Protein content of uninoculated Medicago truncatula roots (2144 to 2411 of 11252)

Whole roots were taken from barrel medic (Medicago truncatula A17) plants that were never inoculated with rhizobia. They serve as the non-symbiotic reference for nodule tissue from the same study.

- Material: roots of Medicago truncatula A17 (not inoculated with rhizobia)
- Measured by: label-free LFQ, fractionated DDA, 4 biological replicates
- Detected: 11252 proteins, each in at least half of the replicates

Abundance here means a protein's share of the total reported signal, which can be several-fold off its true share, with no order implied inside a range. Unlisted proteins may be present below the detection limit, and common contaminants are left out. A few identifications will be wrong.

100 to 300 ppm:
- Histone acetyltransferase type B catalytic subunit, putative (11406605)
- Prefoldin subunit 3 (11407662)
- Phenylpropenal double-bond reductase (11408863)
- Putative hydro-lyase (11409201)
- DUF573 family protein (11409742)
- ATP-dependent Clp protease proteolytic subunit (11409952)
- Receptor-like kinase (11410577)
- O-acetylserine (Thiol) lyase (11410729)
- Putative splicing factor 3A subunit 1 (11411169)
- Exocyst subunit Exo70 family protein (11411749)
- Gibberellin 2-beta-dioxygenase (11411944)
- Putative aminoacyltransferase, E1 ubiquitin-activating enzyme (11412513)
- Calmodulin-binding transcription activator (11413919)
- Enoyl-(Acyl carrier) reductase (11415003)
- Phosphoenolpyruvate carboxykinase (11416497)
- Nuclear-pore anchor-like protein (11418624)
- Putative strictosidine synthase transcription factor WD40-like family (11419145)
- L-ascorbate peroxidase (11419719)
- Phosphoinositide phospholipase C (11423057)
- Activator of 90 kDa heat shock ATPase-like protein (11427291)
- Putative transcription factor WD40-like family (11428722)
- Phenazine biosynthesis PhzC/PhzF family protein (11429569)
- Epoxide hydrolase (11431303)
- Plant/F18G18-200 protein (11433574)
- Glycosyltransferase (11436814)
- LisH/CRA/RING-U-box protein (11437981)
- 1-deoxy-D-xylulose 5-phosphate reductoisomerase (11438073)
- Proteasome subunit beta (11441958)
- GDP-4-keto-6-deoxymannose-3, 5-epimerase-4-reductase (11442032)
- Putative transcription factor WD40-like family (11442063)
- Uncharacterized protein (11442219)
- Proteasome subunit beta (11443159)
- Ras GTPase-activating binding-like protein (11446469)
- Arginase family protein (25480222)
- Pathogenesis-related protein bet V I family protein (25482492)
- Pentatricopeptide (PPR) repeat protein (25488179)
- Beta-adaptin-like protein (25490053)
- Nucleoporin 50 Ran-binding domain protein, putative (25491384)
- Complex I subunit (25493453)
- Copper ion-binding protein, putative (25493628)
- 4-coumarate:CoA ligase-like protein (25494254)
- Chlorophyll a-b binding protein, chloroplastic (25495910)
- ABC transporter family F protein PpABCF protein (25497649)
- Histone deacetylase complex subunit SAP18 (25500995)
- At4g15545-like C-terminal domain-containing protein (A0A072TFU5)
- Senescence-associated protein (A0A072U742)
- Phytanoyl-CoA dioxygenase domain protein (A0A072UNA3)
- Histone-arginine methyltransferase, putative (A0A072V7D9)
- Methylthioribose kinase (A0A072VPX2)
- Beta-amyrin 28-monooxygenase (CYP716A12)
- 1-O-acylglucose:anthocyanin acyltransferase (G7ILY5)
- Enhancer of mRNA-decapping-like protein (G7ISM5)
- Clathrin-binding protein, putative (G7JJT6)
- Non-specific serine/threonine protein kinase (G7KLB2)
- Ethanolamine-phosphate cytidylyltransferase (G7KZ97)
- Evolutionarily carboxy-terminal region protein (G7L842)
- Translocon at the outer membrane of chloroplasts 64 (G7LE58)
- 3-deoxy-manno-octulosonate cytidylyltransferase (MTR_1g057850)
- Clustered mitochondria protein homolog (MTR_3g027610)
- GDSL-like lipase/acylhydrolase (MTR_7g111780)
- Photosystem II protein D1 (psbA)
- Translocase of chloroplast (Q2HUG8)

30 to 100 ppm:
- Calcium-binding protein (11406420)
- Putative major facilitator superfamily domain-containing protein (11406506)
- LRR and NB-ARC domain disease resistance protein, putative (11407549)
- Nucleosome/chromatin assembly factor group protein (11407768)
- COP9 signalosome complex subunit-like protein (11408831)
- Putative sorting nexin-5/6/32 (11410086)
- Eukaryotic translation initiation factor 2 EIF2-gamma-II (11410827)
- Putative triacylglycerol lipase (11410928)
- 26S proteasome non-ATPase regulatory subunit 5 (11410998)
- Plant-specific B3-DNA-binding domain protein (11411561)
- Putative Root UVB sensitive family (11413470)
- HXXXD-type acyl-transferase family protein (11414304)
- Putative bifunctional TENA-E protein (11414699)
- Ferredoxin-dependent glutamate synthase (11415038)
- Beta-glucosidase (11415428)
- Golgi apparatus membrane protein TVP23 (11415679)
- Putative small GTPase superfamily, P-loop containing nucleoside triphosphate hydrolase (11416007)
- UDP-glucose 6-dehydrogenase (11416106)
- DNA-binding protein (11416123)
- Putative UDP-sulfoquinovose synthase (11416129)
- Acyl-CoA N-acyltransferase (NAT) family protein (11416447)
- Endoplasmic reticulum transmembrane protein (11416743)
- Prolyl 4-hydroxylase subunit alpha-like protein (11417773)
- Proteasome subunit beta (11418115)
- Putative TMEM14 family protein (11418124)
- Putative alpha,alpha-trehalose-phosphate synthase (UDP-forming), Trehalose-phosphatase (11418348)
- 1-aminocyclopropane-1-carboxylate oxidase (11419853)
- Glycerol-3-phosphate dehydrogenase (11419875)
- Ribulose bisphosphate carboxylase small chain (11420076)
- Putative non-specific serine/threonine protein kinase (11420244)
- Peroxiredoxin (11420246)
- Monocopper oxidase SKS1-like protein (11420309)
- Putative Longin-like domain-containing protein (11420702)
- ER membrane protein complex subunit 3 (11420828)
- Putative sirohydrochlorin ferrochelatase (11421071)
- DUF1682 family protein (11421155)
- Methyl-CpG-binding domain protein (11421605)
- Mitochondrial inner membrane translocase subunit Tim17/Tim22/Tim23/peroxisomal protein PMP24 (11421679)
- Translation initiation factor (11422436)
- Glycoside hydrolase family 1 protein (11422509)
- Putative threonine synthase (11423271)
- ATP-dependent 6-phosphofructokinase (11423706)
- Peptidylprolyl isomerase (11423961)
- Protein farnesyltransferase/geranylgeranyltransferase type-1 subunit alpha (11424569)
- Cytochrome P450 family 82 protein (11424803)
- 60S ribosomal L8-like protein (11424816)
- Methyltransferase PMT26-like protein, putative (11424994)
- Cytochrome P450 family 82 protein (11425326)
- Syntaxin of plants 122 protein (11425596)
- N-carbamyl-L-amino acid amidohydrolase (11425622)
- CC1-like splicing factor (11426905)
- DEAD-box ATP-dependent RNA helicase-like protein (11427011)
- Nuclear pore protein (11427202)
- Signal peptidase I (11427205)
- D-isomer specific 2-hydroxyacid dehydrogenase domain protein (11427950)
- Calcium-dependent kinase (11428849)
- Terpene cyclase/mutase family member (11428926)
- Early nodulin 93 (11429594)
- Putative Acid phosphatase (11431124)
- Long-chain acyl-CoA synthetase (11431609)
- Agenet domain protein (11431678)
- Glycosyltransferase (11431865)
- Transmembrane protein, putative (11432225)
- Phytochrome-associated protein phosphatase type 2C (11432388)
- Threonine dehydratase (11433265)
- Calcium-binding EF hand-like protein (11433948)
- Calcium-binding EF-hand protein (11435115)
- Nucleosome/chromatin assembly factor group protein (11435298)
- Transmembrane 9 superfamily member (11435659)
- LRR receptor-like kinase (11435862)
- Protein phosphatase methylesterase 1 (11436187)
- Putative STAR protein, homodimerization region (11436419)
- Plant/F17O14-7 protein (11436420)
- Phospholipase A2 family protein (11436521)
- Chaperone DnaJ-domain protein (11437135)
- NADH-ubiquinone oxidoreductase (11437447)
- Serine/threonine-protein kinase TOR (11437911)
- Cytochrome P450 family protein (11439883)
- Glycylpeptide N-tetradecanoyltransferase (11440649)
- UDP-glucose 6-dehydrogenase (11440905)
- O-glycosyl hydrolase family 17 protein (11440907)
- Aconitate hydratase (11440920)
- Alcohol dehydrogenase zinc-binding domain protein (11441407)
- Transmembrane 9 superfamily member (11442224)
- Uncharacterized protein (11443463)
- Phospholipid-transporting ATPase (11444387)
- Cysteine synthase (11445174)
- L-type lectin-domain receptor kinase IX.1 (11445302)
- Glycerol-3-phosphate acyltransferase (11446320)
- ERD (Early-responsive to dehydration stress) family protein (11446419)
- Peroxidase (25480808)
- Putative major facilitator, sugar transporter, major facilitator superfamily (25482148)
- ENTH/VHS/GAT family protein (25482251)
- S-(hydroxymethyl)glutathione dehydrogenase (25484194)
- Putative mitochondrial import receptor subunit Tom22 (25484212)
- Plant acid phosphatase (25484381)
- Acyl-CoA-binding domain protein (25484830)
- Dihydrolipoamide acetyltransferase component of pyruvate dehydrogenase complex (25484957)
- Pre-mRNA cleavage factor Im 25 kDa subunit (25485080)
- Cytochrome P450 family protein (25485203)
- Glycosyltransferase (25485397)
- Putative transcription factor WD40-like family (25486758)
- ALA-interacting subunit (25486991)
- Putative ankyrin repeat-containing domain-containing protein (25488497)
- Histone-lysine N-methyltransferase (25488531)
- Hydroxyproline-rich glycoprotein family protein (25489188)
- C2 domain protein (25489365)
- L-ascorbate oxidase (25489587)
- Basic blue-like protein (25489756)
- Putative NADPH:quinone reductase (25489800)
- Glucose-1-phosphate adenylyltransferase (25490207)
- High mobility group (HMG)-box protein (25490320)
- NADH-cytochrome b5 reductase (25491121)
- Serine/threonine phosphatase family, 2C domain protein (25491188)
- Putative Longin-like domain-containing protein (25492263)
- Putative Snf7 family protein (25492378)
- ER lumen protein retaining receptor-like protein (25492851)
- NADH ubiquinone oxidoreductase 13 kDa-like subunit (25492897)
- Caffeoyl-CoA-O-methyltransferase (25493320)
- Metal transporter Nramp3 protein (25493521)
- Putative small GTPase superfamily, P-loop containing nucleoside triphosphate hydrolase (25493558)
- Esterase/lipase/thioesterase family protein (25493623)
- Membrane-bound O-acyltransferase family MBOAT protein (25493655)
- Plastid developmental protein DAG (25494085)
- Glutathione S-transferase tau 5 (25494351)
- DnaJ heat shock amino-terminal domain protein (25494456)
- Phosphoribosylformylglycinamidine synthase (25495271)
- Phenylalanine ammonia-lyase (25499316)
- Heme oxygenase 1 protein (25500514)
- Dihydrodipicolinate reductase (25500770)
- Eukaryotic translation initiation factor 1A (25500774)
- NAD(P)-binding rossmann-fold protein (25500936)
- AT-hook motif nuclear-localized protein (25501022)
- 2-oxoglutarate (2OG) and Fe(II)-dependent oxygenase superfamily protein (25501023)
- SUMO-activating enzyme subunit (25501072)
- Thioredoxin M-type protein (25501232)
- Mannosyl-oligosaccharide glucosidase (25501732)
- Calmodulin-domain kinase CDPK protein (25502132)
- Serine/Threonine kinase family protein (25502249)
- Epoxide hydrolase (A0A072TSN0)
- Heavy metal transport/detoxification superfamily protein (A0A072TW71)
- Uncharacterized protein (A0A072TY87)
- Indole-3-glycerol phosphate lyase IGL1 (A0A072U3U9)
- Serine/Threonine kinase family protein (A0A072UBV6)
- Sm-like protein LSM2 (A0A072UD03)
- Pyruvate kinase (A0A072UE48)
- Epoxide hydrolase (A0A072UF47)
- Hsp20/alpha crystallin family protein (A0A072UFZ6)
- Ubiquitin-specific protease family C19 protein (A0A072UHJ0)
- Glycylpeptide N-tetradecanoyltransferase (A0A072UMM5)
- Endoplasmic reticulum vesicle transporter (A0A072UPC6)
- L-isoaspartate O-methyltransferase (A0A072URQ2)
- Metal-dependent protein hydrolase (A0A072UT21)
- RING-type E3 ubiquitin transferase (A0A072UYD4)
- SEC12p-like protein (A0A072UYE3)
- Nudix family hydrolase (A0A072V814)
- Scythe protein ubiquitin-like domain protein (A0A072VF72)
- Transmembrane protein, putative (A0A072VIE1)
- Ras small GTPase family Ras protein, putative (A0A072VIZ1)
- Eukaryotic aspartyl protease family protein (A0A072VLS6)
- Aldo/keto reductase family oxidoreductase (A0A072VPP5)
- DS12 from 2D-PAGE of leaf protein, putative (A0A072VSB7)
- Structural maintenance of chromosomes protein (A0A072VTS4)
- Putative importin-beta domain-containing protein (A0A072W2D6)
- Acyl-[acyl-carrier-protein] desaturase (ACPD)
- DNA-directed RNA polymerase II subunit RPB11-like protein (B7FGH5)
- Autophagy-related protein 3 (B7FJ97)
- Eukaryotic translation initiation factor 5A (B7FMA6)
- Methyl-CpG-binding domain protein (G7I2V8)
- Carboxypeptidase (G7I9K3)
- Glutaredoxin-like protein, putative (G7I9W1)
- Proline iminopeptidase (G7IFC0)
- Putative Rhodanese-like domain-containing protein (G7IGQ0)
- Import inner membrane translocase protein (G7IRZ4)
- Guanine nucleotide-binding protein beta subunit-like protein (G7J6K3)
- Putative Snf7 family protein (G7JC58)
- Electron transfer flavoprotein subunit alpha (G7JDV4)
- Cellulose synthase-like protein A1 (G7JM39)
- Nucleobase-ascorbate transporter-like protein (G7JNU5)
- Pti1-like kinase (G7JQ35)
- Sec34 family protein (G7JS37)
- Prolyl 4-hydroxylase alpha-like protein (G7JYR0)
- Neutral ceramidase (G7K4V4)
- ER membrane protein complex subunit-like protein (G7KEJ5)
- Phosphopantetheine adenylyltransferase (G7KEY2)
- Glucose-1-phosphate adenylyltransferase family protein (G7KJH0)
- Adenylosuccinate lyase (G7KUI6)
- Nuclear transcription factor Y subunit B (G7L1Q2)
- Aluminum induced protein with YGL and LRDR motif protein (I3SJC4)
- Benzyl alcohol O-benzoyltransferase (MTR_1g040195)
- Branched-chain-amino-acid aminotransferase-like protein (MTR_1g082470)
- Pectin acetylesterase (MTR_1g085070)
- FAD/NAD(P)-binding oxidoreductase family protein (MTR_1g112780)
- Dynamin 3A-like protein (MTR_2g009690)
- Transmembrane protein, putative (MTR_2g013680)
- Fungal proteinase A, aspartic proteinase superfamily protein (MTR_2g023910)
- Drug resistance transporter-like ABC domain protein (MTR_2g101090)
- Putative nucleotide-binding alpha-beta plait domain-containing protein (MTR_4g094235)
- 3(2),5-bisphosphate nucleotidase (MTR_4g094672)
- Calcium-binding protein (MTR_4g133600)
- Chaperone protein dnaJ, putative (MTR_5g004600)
- Vam6/Vps39-like protein (MTR_5g020140)
- (E)-beta-caryophyllene synthase (MTR_5g094530)
- Polypyrimidine tract-binding-like protein (MTR_6g043520)
- Cellulose synthase-interactive protein (MTR_8g091470)
- Inner membrane protein (MTR_8g091480)